# RPS4, Note:Similar to RPS4 Small ribosomal subunit protein eS4 (Yarrowia lipolytica (strain CLIB 122 / E 150)), Yarrowia lipolytica [YALI_ATCC20460_D005360.1]

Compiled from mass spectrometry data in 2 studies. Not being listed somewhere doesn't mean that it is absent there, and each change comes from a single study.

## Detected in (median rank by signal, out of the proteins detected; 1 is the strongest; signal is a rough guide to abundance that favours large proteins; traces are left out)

cultured cells — #74 of 4300 (2 studies, 67 to 82)

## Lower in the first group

Yarrowia lipolytica W29 cells in a time-course culture | 29 h vs 8 h | 1.7× (n=2)
Yarrowia lipolytica W29 cells in a time-course culture | 50 h vs 8 h | 1.9× (n=3)